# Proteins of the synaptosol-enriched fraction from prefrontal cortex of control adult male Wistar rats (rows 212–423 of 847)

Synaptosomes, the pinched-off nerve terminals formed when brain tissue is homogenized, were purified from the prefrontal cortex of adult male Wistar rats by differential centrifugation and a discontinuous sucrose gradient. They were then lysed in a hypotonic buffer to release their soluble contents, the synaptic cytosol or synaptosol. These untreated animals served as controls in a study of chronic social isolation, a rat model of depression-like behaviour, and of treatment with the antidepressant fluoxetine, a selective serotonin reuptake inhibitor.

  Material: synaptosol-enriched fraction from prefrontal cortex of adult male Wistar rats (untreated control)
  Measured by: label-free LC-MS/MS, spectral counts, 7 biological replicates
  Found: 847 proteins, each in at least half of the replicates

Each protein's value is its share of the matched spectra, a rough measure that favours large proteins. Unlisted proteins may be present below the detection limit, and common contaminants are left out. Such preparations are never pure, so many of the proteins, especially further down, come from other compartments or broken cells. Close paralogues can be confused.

| Rank | Symbol | Protein | Amount (%) | Seen in | Usual location |
| --- | --- | --- | --- | --- | --- |
| 212 | Marcks | Myristoylated alanine-rich C-kinase substrate | 0.14 | 7/7 | cell membrane and cytoplasm |
| 213 | Rab6a | Ras-related protein Rab-6A | 0.14 | 7/7 | Golgi and cytoplasmic vesicle |
| 214 | Septin5 | Septin-5 | 0.14 | 7/7 | cytoplasm and cytoskeleton |
| 215 | Psma6 | Proteasome subunit alpha type-6 | 0.14 | 7/7 | cytoplasm and nucleus |
| 216 | Thy1 | Thy-1 membrane glycoprotein | 0.14 | 7/7 | cell membrane |
| 217 | Mapt | Microtubule-associated protein tau | 0.13 | 7/7 | cytoplasm and cytosol |
| 218 | Ncan | Neurocan core protein | 0.13 | 7/7 | secreted |
| 219 | Calb2 | Calretinin | 0.13 | 7/7 | synapse and cell projection |
| 220 | Bin1 | Myc box-dependent-interacting protein 1 | 0.13 | 7/7 | nucleus and cytoplasm |
| 221 | Fasn | Fatty acid synthase | 0.13 | 7/7 | cytoplasm and melanosome |
| 222 | Hprt1 | Hypoxanthine-guanine phosphoribosyltransferase | 0.13 | 7/7 | cytoplasm |
| 223 | Mapk1 | Mitogen-activated protein kinase 1 | 0.13 | 7/7 | cytoplasm and cytoskeleton |
| 224 | Qdpr | Dihydropteridine reductase | 0.13 | 7/7 |  |
| 225 | Fkbp1a | Peptidyl-prolyl cis-trans isomerase FKBP1A | 0.13 | 7/7 | cytoplasm and cytosol |
| 226 | Sirt2 | NAD-dependent protein deacetylase sirtuin-2 | 0.13 | 7/7 | nucleus and cytoplasm |
| 227 | Apoe | Apolipoprotein E | 0.13 | 7/7 | secreted and extracellular space |
| 228 | Ubb/Rps27a/Uba52/… | Polyubiquitin-B | 0.13 | 7/7 | cytoplasm and nucleus |
| 229 | Atp6v1c1 | V-type proton ATPase subunit C 1 | 0.13 | 7/7 | cytoplasmic vesicle and secretory vesicle |
| 230 | Eef1g | Elongation factor 1-gamma | 0.13 | 7/7 |  |
| 231 | Lta4h | Leukotriene A-4 hydrolase | 0.13 | 7/7 | cytoplasm |
| 232 | Prkar2a | cAMP-dependent protein kinase type II-alpha regulatory subunit | 0.13 | 7/7 | cytoplasm and cell membrane |
| 233 | Gsto2/Gsto1 | Glutathione S-transferase omega-2 | 0.12 | 7/7 |  |
| 234 | Psma3 | Proteasome subunit alpha type-3 | 0.12 | 7/7 | cytoplasm and nucleus |
| 235 | Cct2 | T-complex protein 1 subunit beta | 0.12 | 7/7 | cytoplasm |
| 236 | Uchl3 | Ubiquitin carboxyl-terminal hydrolase isozyme L3 | 0.12 | 7/7 | cytoplasm |
| 237 | Ddb1 | DNA damage-binding protein 1 | 0.12 | 7/7 | cytoplasm and nucleus |
| 238 | Ap2m1 | AP-2 complex subunit mu | 0.12 | 6/7 | cell membrane and membrane |
| 239 | Fabp3 | Fatty acid-binding protein, heart | 0.12 | 7/7 | cytoplasm |
| 240 | Fabp5 | Fatty acid-binding protein 5 | 0.12 | 7/7 | cytoplasm and nucleus |
| 241 | Idh3a | Isocitrate dehydrogenase [NAD] subunit alpha, mitochondrial | 0.12 | 7/7 | mitochondrion |
| 242 | Ctsd | Cathepsin D | 0.12 | 7/7 | lysosome and melanosome |
| 243 | Psmb5 | Proteasome subunit beta type-5 | 0.12 | 7/7 | cytoplasm and nucleus |
| 244 | Hpca | Neuron-specific calcium-binding protein hippocalcin | 0.12 | 7/7 | cytoplasm and cytosol |
| 245 | Tubb3 | Tubulin beta-3 chain | 0.12 | 7/7 | cytoplasm and cytoskeleton |
| 246 | Pfn1 | Profilin-1 | 0.12 | 7/7 | cytoplasm and cytoskeleton |
| 247 | Atp1b1 | Sodium/potassium-transporting ATPase subunit beta-1 | 0.12 | 7/7 | cell membrane and apical cell membrane |
| 248 | Aldh9a1 | 4-trimethylaminobutyraldehyde dehydrogenase | 0.12 | 7/7 | cytoplasm and cytosol |
| 249 | Rab5a | Ras-related protein Rab-5A | 0.12 | 7/7 | cell membrane and early endosome membrane |
| 250 | Actr3 | Actin-related protein 3 | 0.12 | 7/7 | cytoplasm and cytoskeleton |
| 251 | Nrxn3/Nrxn2 | Neurexin-3 | 0.12 | 7/7 | presynaptic cell membrane |
| 252 | Snap25 | Synaptosomal-associated protein 25 | 0.12 | 7/7 | cytoplasm and perinuclear region |
| 253 | Ak1 | Adenylate kinase isoenzyme 1 | 0.11 | 7/7 | cytoplasm |
| 254 | Septin3 | Neuronal-specific septin-3 | 0.11 | 7/7 | cytoplasm and cytoskeleton |
| 255 | Hapln1 | Hyaluronan and proteoglycan link protein 1 | 0.11 | 7/7 | secreted and extracellular space |
| 256 | Tuba4a | Tubulin alpha-4A chain | 0.11 | 7/7 | cytoplasm and cytoskeleton |
| 257 | Vcan | Versican core protein | 0.11 | 7/7 | secreted and extracellular space |
| 258 | Ran/Rasl2-9 | GTP-binding nuclear protein Ran | 0.11 | 7/7 | nucleus and cytoplasm |
| 259 | Rab14 | Ras-related protein Rab-14 | 0.11 | 7/7 | recycling endosome and early endosome membrane |
| 260 | Gnai1/Gnat3 | Guanine nucleotide-binding protein G(i) subunit alpha-1 | 0.11 | 7/7 | nucleus and cytoplasm |
| 261 | Atp5f1c | ATP synthase F(1) complex subunit gamma, mitochondrial | 0.11 | 7/7 | mitochondrion |
| 262 | Ndrg2 | Protein NDRG2 | 0.11 | 7/7 | cytoplasm and perinuclear region |
| 263 | Eif4a3/Eif4a2 | Eukaryotic initiation factor 4A-III | 0.11 | 7/7 | nucleus and cytoplasm |
| 264 | Acy1a/Acy1b | Aminoacylase-1A | 0.11 | 7/7 | cytoplasm |
| 265 | Negr1 | Neuronal growth regulator 1 | 0.11 | 7/7 | cell membrane |
| 266 | Alcam | CD166 antigen | 0.11 | 7/7 | cell membrane and cell projection |
| 267 | Ahcyl1 | S-adenosylhomocysteine hydrolase-like protein 1 | 0.11 | 7/7 | endoplasmic reticulum and cytoplasm |
| 268 | Txnrd1 | Thioredoxin reductase 1, cytoplasmic | 0.11 | 7/7 | cytoplasm |
| 269 | Camk2a/Camk2d | Calcium/calmodulin-dependent protein kinase type II subunit alpha | 0.11 | 7/7 | synapse and postsynaptic density |
| 270 | Pdhb | Pyruvate dehydrogenase E1 component subunit beta, mitochondrial | 0.11 | 7/7 | mitochondrion |
| 271 | Pak1 | Serine/threonine-protein kinase PAK 1 | 0.11 | 7/7 | cytoplasm and cell junction |
| 272 | Acadl | Long-chain specific acyl-CoA dehydrogenase, mitochondrial | 0.11 | 7/7 | mitochondrion |
| 273 | Bpnt1 | 3'(2'),5'-bisphosphate nucleotidase 1 | 0.1 | 7/7 |  |
| 274 | Tcp1 | T-complex protein 1 subunit alpha | 0.1 | 7/7 | cytoplasm and cytosol |
| 275 | Gnaz | Guanine nucleotide-binding protein G(z) subunit alpha | 0.1 | 7/7 | membrane |
| 276 | Psmb4 | Proteasome subunit beta type-4 | 0.1 | 7/7 | cytoplasm and nucleus |
| 277 | Septin2 | Septin-2 | 0.1 | 7/7 | cytoplasm and cytoskeleton |
| 278 | Plp1 | Myelin proteolipid protein | 0.1 | 7/7 | cell membrane and myelin membrane |
| 279 | Capzb | F-actin-capping protein subunit beta | 0.1 | 7/7 | cytoplasm and cytoskeleton |
| 280 | Ppp5c | Serine/threonine-protein phosphatase 5 | 0.1 | 6/7 | nucleus and cytoplasm |
| 281 | A1i3/Mug1/Mug2 | Alpha-1-inhibitor 3 | 0.1 | 7/7 | secreted |
| 282 | Sod2 | Superoxide dismutase [Mn], mitochondrial | 0.1 | 7/7 | mitochondrion |
| 283 | Camkv | CaM kinase-like vesicle-associated protein | 0.1 | 7/7 | cell membrane and cytoplasmic vesicle membrane |
| 284 | Rap1a | Ras-related protein Rap-1A | 0.1 | 7/7 | cell membrane and cytoplasm |
| 285 | Sdha | Succinate dehydrogenase [ubiquinone] flavoprotein subunit, mitochondrial | 0.1 | 7/7 | mitochondrion |
| 286 | Skp1 | S-phase kinase-associated protein 1 | 0.1 | 7/7 |  |
| 287 | Ppp3r2/Ppp3r1 | Calcineurin subunit B type 2 | 0.1 | 7/7 | mitochondrion |
| 288 | Nln | Neurolysin, mitochondrial | 0.1 | 7/7 | mitochondrion and cytoplasm |
| 289 | Gsta3 | Glutathione S-transferase alpha-3 | 0.1 | 7/7 | cytoplasm |
| 290 | Pgd | 6-phosphogluconate dehydrogenase, decarboxylating | 0.1 | 7/7 | cytoplasm |
| 291 | Nsfl1c | NSFL1 cofactor p47 | 0.1 | 7/7 | nucleus and Golgi |
| 292 | Gnaq | Guanine nucleotide-binding protein G(q) subunit alpha | 0.1 | 7/7 | cell membrane and Golgi |
| 293 | Aars1 | Alanine--tRNA ligase, cytoplasmic | 0.1 | 7/7 | cytoplasm and nucleus |
| 294 | App | Amyloid-beta precursor protein | 0.099 | 7/7 | cell membrane and membrane |
| 295 | Vcl | Vinculin | 0.099 | 7/7 | cell membrane and cell junction |
| 296 | Cdc37 | Hsp90 co-chaperone Cdc37 | 0.097 | 7/7 | cytoplasm |
| 297 | Arpc1b/Arpc1a | Actin-related protein 2/3 complex subunit 1B | 0.097 | 7/7 | cytoplasm and cytoskeleton |
| 298 | G6pdx | Glucose-6-phosphate 1-dehydrogenase | 0.097 | 6/7 | cytoplasm and cytosol |
| 299 | Sirpa | Tyrosine-protein phosphatase non-receptor type substrate 1 | 0.097 | 7/7 | membrane |
| 300 | Hibadh | 3-hydroxyisobutyrate dehydrogenase, mitochondrial | 0.097 | 7/7 | mitochondrion |
| 301 | Hras | GTPase HRas | 0.096 | 7/7 | cell membrane and Golgi |
| 302 | Apeh | Acylamino-acid-releasing enzyme | 0.096 | 7/7 | cytoplasm |
| 303 | Cpq | Carboxypeptidase Q | 0.096 | 7/7 | endoplasmic reticulum and Golgi |
| 304 | Tf | Serotransferrin | 0.095 | 7/7 | secreted |
| 305 | Anxa5 | Annexin A5 | 0.095 | 7/7 |  |
| 306 | Cmpk1 | UMP-CMP kinase | 0.095 | 7/7 | nucleus and cytoplasm |
| 307 | Rad23b | UV excision repair protein RAD23 homolog B | 0.094 | 7/7 | nucleus and cytoplasm |
| 308 | Cotl1 | Coactosin-like protein | 0.094 | 7/7 | cytoplasm and cytoskeleton |
| 309 | Actr2 | Actin-related protein 2 | 0.094 | 7/7 | cytoplasm and cytoskeleton |
| 310 | Dbi | Acyl-CoA-binding protein | 0.093 | 7/7 | endoplasmic reticulum and Golgi |
| 311 | Opcml | Opioid-binding protein/cell adhesion molecule | 0.093 | 7/7 | cell membrane |
| 312 | Thop1 | Thimet oligopeptidase | 0.093 | 7/7 | cytoplasm |
| 313 | Pcmt1 | Protein-L-isoaspartate(D-aspartate) O-methyltransferase | 0.093 | 7/7 | cytoplasm and cytosol |
| 314 | Echs1 | Enoyl-CoA hydratase, mitochondrial | 0.092 | 7/7 | mitochondrion |
| 315 | Pfkl | ATP-dependent 6-phosphofructokinase, liver type | 0.092 | 7/7 | cytoplasm |
| 316 | Nptn | Neuroplastin | 0.092 | 6/7 | cell membrane and postsynaptic density |
| 317 | Ppid | Peptidyl-prolyl cis-trans isomerase D | 0.092 | 7/7 | cytoplasm and nucleus |
| 318 | Tpm1 | Tropomyosin alpha-1 chain | 0.092 | 7/7 | cytoplasm and cytoskeleton |
| 319 | Gars1 | Glycine--tRNA ligase | 0.092 | 6/7 | cytoplasm and mitochondrion |
| 320 | Tpt1 | Translationally-controlled tumor protein | 0.091 | 7/7 | cytoplasm |
| 321 | Fahd2a | Oxaloacetate tautomerase Fahd2a, mitochondrial | 0.091 | 7/7 | mitochondrion |
| 322 | Psma5 | Proteasome subunit alpha type-5 | 0.091 | 7/7 | cytoplasm and nucleus |
| 323 | Crk | Adapter molecule crk | 0.091 | 7/7 | cytoplasm and cell membrane |
| 324 | Myg1 | MYG1 exonuclease | 0.09 | 6/7 | nucleus and nucleoplasm |
| 325 | Mog | Myelin-oligodendrocyte glycoprotein | 0.09 | 7/7 | membrane |
| 326 | Dstn | Destrin | 0.09 | 7/7 |  |
| 327 | Fdps | Farnesyl pyrophosphate synthase | 0.089 | 7/7 | cytoplasm |
| 328 | Gpm6a | Neuronal membrane glycoprotein M6-a | 0.089 | 7/7 | cell membrane and cell projection |
| 329 | Psmb3 | Proteasome subunit beta type-3 | 0.089 | 7/7 | cytoplasm and nucleus |
| 330 | Hpcal4 | Hippocalcin-like protein 4 | 0.089 | 7/7 |  |
| 331 | Cadm2 | Cell adhesion molecule 2 | 0.089 | 7/7 | cell membrane and synapse |
| 332 | Psma2 | Proteasome subunit alpha type-2 | 0.088 | 7/7 | cytoplasm and nucleus |
| 333 | Psmd2 | 26S proteasome non-ATPase regulatory subunit 2 | 0.088 | 7/7 |  |
| 334 | Hyou1 | Hypoxia up-regulated protein 1 | 0.088 | 7/7 | endoplasmic reticulum |
| 335 | Actr1a | Alpha-centractin | 0.087 | 7/7 | cytoplasm and cytoskeleton |
| 336 | Impact | Protein IMPACT | 0.087 | 7/7 | cytoplasm |
| 337 | Acat2 | Acetyl-CoA acetyltransferase, cytosolic | 0.086 | 7/7 | cytoplasm and cytosol |
| 338 | Atp2b1 | Plasma membrane calcium-transporting ATPase 1 | 0.086 | 7/7 | cell membrane and basolateral cell membrane |
| 339 | Snca | Alpha-synuclein | 0.086 | 7/7 | cytoplasm and membrane |
| 340 | Prkacb | cAMP-dependent protein kinase catalytic subunit beta | 0.086 | 7/7 | cytoplasm and cell membrane |
| 341 | Gstm5 | Glutathione S-transferase Mu 5 | 0.086 | 7/7 | cytoplasm |
| 342 | Pepd | Xaa-Pro dipeptidase | 0.085 | 7/7 |  |
| 343 | Nap1l4 | Nucleosome assembly protein 1-like 4 | 0.085 | 7/7 | nucleus and cytoplasm |
| 344 | Ralb | Ras-related protein Ral-B | 0.085 | 7/7 | cell membrane and midbody |
| 345 | Capza2 | F-actin-capping protein subunit alpha-2 | 0.085 | 6/7 |  |
| 346 | Nit2 | Omega-amidase NIT2 | 0.085 | 7/7 | cytoplasm |
| 347 | Psmb2 | Proteasome subunit beta type-2 | 0.084 | 7/7 | cytoplasm and nucleus |
| 348 | Vat1 | Synaptic vesicle membrane protein VAT-1 homolog | 0.084 | 7/7 | cytoplasm and mitochondrion |
| 349 | Rufy3 | Protein RUFY3 | 0.084 | 7/7 | cytoplasm and endomembrane system |
| 350 | Yars1 | Tyrosine--tRNA ligase, cytoplasmic | 0.084 | 7/7 | cytoplasm and nucleus |
| 351 | Ola1 | Obg-like ATPase 1 | 0.083 | 6/7 | cytoplasm and nucleus |
| 352 | Adh5/Adh7 | Alcohol dehydrogenase class-3 | 0.083 | 6/7 | cytoplasm |
| 353 | Ntm | Neurotrimin | 0.083 | 7/7 | cell membrane |
| 354 | Eef1a2 | Elongation factor 1-alpha 2 | 0.083 | 7/7 | endoplasmic reticulum |
| 355 | Blvra | Biliverdin reductase A | 0.082 | 6/7 | cytoplasm and cytosol |
| 356 | Add1 | Alpha-adducin | 0.082 | 6/7 | cytoplasm and cytoskeleton |
| 357 | Mpp2 | MAGUK p55 subfamily member 2 | 0.082 | 6/7 | cell projection and dendrite |
| 358 | Rab2a | Ras-related protein Rab-2A | 0.081 | 7/7 | endoplasmic reticulum and melanosome |
| 359 | Nme1 | Nucleoside diphosphate kinase A | 0.08 | 7/7 | cytoplasm and nucleus |
| 360 | Ppme1 | Protein phosphatase methylesterase 1 | 0.08 | 7/7 |  |
| 361 | Sars1 | Serine--tRNA ligase, cytoplasmic | 0.08 | 7/7 | cytoplasm and nucleus |
| 362 | Pfn2 | Profilin-2 | 0.08 | 7/7 | cytoplasm and cytoskeleton |
| 363 | Asrgl1 | Isoaspartyl peptidase/L-asparaginase | 0.08 | 7/7 | cytoplasm |
| 364 | Dynll2 | Dynein light chain 2, cytoplasmic | 0.079 | 7/7 | cytoplasm and cytoskeleton |
| 365 | Strap | Serine-threonine kinase receptor-associated protein | 0.079 | 7/7 | cytoplasm and nucleus |
| 366 | Ivd | Isovaleryl-CoA dehydrogenase, mitochondrial | 0.079 | 7/7 | mitochondrion |
| 367 | Stmn1 | Stathmin | 0.079 | 7/7 | cytoplasm and cytoskeleton |
| 368 | Gnb5 | Guanine nucleotide-binding protein subunit beta-5 | 0.079 | 6/7 | membrane |
| 369 | C1qbp | Complement component 1 Q subcomponent-binding protein, mitochondrial | 0.078 | 7/7 | mitochondrion and nucleus |
| 370 | Pip4k2b | Phosphatidylinositol 5-phosphate 4-kinase type-2 beta | 0.078 | 7/7 | endoplasmic reticulum and cell membrane |
| 371 | Bcat1 | Branched-chain-amino-acid aminotransferase, cytosolic | 0.078 | 7/7 | cytoplasm |
| 372 | Blmh | Bleomycin hydrolase | 0.078 | 7/7 | cytoplasm and cytoplasmic granule |
| 373 | Rida | 2-iminobutanoate/2-iminopropanoate deaminase | 0.077 | 7/7 | cytoplasm and nucleus |
| 374 | Mag | Myelin-associated glycoprotein | 0.077 | 7/7 | cell membrane and membrane raft |
| 375 | Sgta | Small glutamine-rich tetratricopeptide repeat-containing protein alpha | 0.077 | 7/7 | cytoplasm and nucleus |
| 376 | Ppp3cb | Serine/threonine-protein phosphatase 2B catalytic subunit beta isoform | 0.076 | 7/7 | cytoplasm |
| 377 | Ppp2r2a/Ppp2r2b/Ppp2r2d/… | Serine/threonine-protein phosphatase 2A 55 kDa regulatory subunit B alpha isoform | 0.076 | 6/7 |  |
| 378 | Cdc42/Rhoq | Cell division control protein 42 homolog | 0.076 | 6/7 | cell membrane and midbody |
| 379 | P11517 | Hemoglobin subunit beta-2 | 0.076 | 7/7 |  |
| 380 | Epb41l1 | Band 4.1-like protein 1 | 0.076 | 6/7 | cytoplasm and cytoskeleton |
| 381 | Cops4 | COP9 signalosome complex subunit 4 | 0.075 | 6/7 | cytoplasm and nucleus |
| 382 | Pafah1b2 | Platelet-activating factor acetylhydrolase IB subunit alpha2 | 0.075 | 7/7 | cytoplasm |
| 383 | Rab3c | Ras-related protein Rab-3C | 0.074 | 7/7 | cell membrane |
| 384 | Cadm3 | Cell adhesion molecule 3 | 0.073 | 7/7 | cell membrane and cell junction |
| 385 | Lxn | Latexin | 0.073 | 7/7 | cytoplasm |
| 386 | Rph3a | Rabphilin-3A | 0.073 | 7/7 | cytoplasmic vesicle and secretory vesicle |
| 387 | Slc1a2 | Excitatory amino acid transporter 2 | 0.072 | 7/7 | cell membrane |
| 388 | Nit1 | Deaminated glutathione amidase | 0.071 | 6/7 | mitochondrion and cytoplasm |
| 389 | Cbr1 | Carbonyl reductase [NADPH] 1 | 0.071 | 7/7 | cytoplasm |
| 390 | Actn1 | Alpha-actinin-1 | 0.071 | 6/7 | cytoplasm and cytoskeleton |
| 391 | Ppp1cb | Serine/threonine-protein phosphatase PP1-beta catalytic subunit | 0.07 | 7/7 | cytoplasm and nucleus |
| 392 | Gfap | Glial fibrillary acidic protein | 0.07 | 7/7 | cytoplasm |
| 393 | Phgdh | D-3-phosphoglycerate dehydrogenase | 0.07 | 7/7 |  |
| 394 | Npm1 | Nucleophosmin | 0.07 | 6/7 | nucleus and nucleolus |
| 395 | Fah | Fumarylacetoacetase | 0.07 | 6/7 |  |
| 396 | Etfa | Electron transfer flavoprotein subunit alpha, mitochondrial | 0.07 | 7/7 | mitochondrion |
| 397 | Ddah2 | Putative hydrolase DDAH2 | 0.07 | 7/7 | cytoplasm and mitochondrion |
| 398 | Fabp7 | Fatty acid-binding protein, brain | 0.07 | 7/7 | cytoplasm |
| 399 | Idh2 | Isocitrate dehydrogenase [NADP], mitochondrial | 0.07 | 7/7 | mitochondrion |
| 400 | Psap | Prosaposin | 0.069 | 7/7 | lysosome and secreted |
| 401 | Pgls | 6-phosphogluconolactonase | 0.068 | 7/7 | cytoplasm |
| 402 | Ube2n | Ubiquitin-conjugating enzyme E2 N | 0.068 | 7/7 |  |
| 403 | Txnl1 | Thioredoxin-like protein 1 | 0.068 | 7/7 | cytoplasm and nucleus |
| 404 | Aprt | Adenine phosphoribosyltransferase | 0.068 | 7/7 | cytoplasm |
| 405 | Grpel1 | GrpE protein homolog 1, mitochondrial | 0.068 | 7/7 | mitochondrion |
| 406 | Set | Protein SET | 0.068 | 7/7 | cytoplasm and cytosol |
| 407 | Ogdh | 2-oxoglutarate dehydrogenase complex component E1 | 0.068 | 7/7 | mitochondrion and nucleus |
| 408 | Tubb5 | Tubulin beta-5 chain | 0.067 | 7/7 | cytoplasm and cytoskeleton |
| 409 | Mapre2 | Microtubule-associated protein RP/EB family member 2 | 0.067 | 7/7 | cytoplasm and cytoskeleton |
| 410 | Napa | Alpha-soluble NSF attachment protein | 0.066 | 6/7 | cell membrane |
| 411 | H1-1/H1-4 | Histone H1.1 | 0.066 | 6/7 | nucleus and chromosome |
| 412 | Sparcl1 | SPARC-like protein 1 | 0.066 | 7/7 | secreted and extracellular space |
| 413 | Ap1b1 | AP-1 complex subunit beta-1 | 0.065 | 7/7 | Golgi and cytoplasmic vesicle |
| 414 | Prdx3 | Thioredoxin-dependent peroxide reductase, mitochondrial | 0.065 | 7/7 | mitochondrion and cytoplasm |
| 415 | Necap1/Necap2 | Adaptin ear-binding coat-associated protein 1 | 0.064 | 6/7 | cytoplasmic vesicle and clathrin-coated vesicle membrane |
| 416 | Aldh6a1 | Methylmalonate-semialdehyde/malonate-semialdehyde dehydrogenase [acylating], mitochondrial | 0.064 | 7/7 | mitochondrion |
| 417 | Atp6v0a1 | V-type proton ATPase 116 kDa subunit a 1 | 0.064 | 7/7 | cytoplasmic vesicle and clathrin-coated vesicle membrane |
| 418 | Ddc | Aromatic-L-amino-acid decarboxylase | 0.063 | 6/7 |  |
| 419 | Map2k2/Map2k1 | Dual specificity mitogen-activated protein kinase kinase 2 | 0.063 | 7/7 | cytoplasm and membrane |
| 420 | Sncb | Beta-synuclein | 0.063 | 7/7 | cytoplasm |
| 421 | Gmfb | Glia maturation factor beta | 0.063 | 7/7 |  |
| 422 | Lasp1 | LIM and SH3 domain protein 1 | 0.062 | 7/7 | cytoplasm and cell cortex |
| 423 | Cadm4 | Cell adhesion molecule 4 | 0.062 | 7/7 | membrane |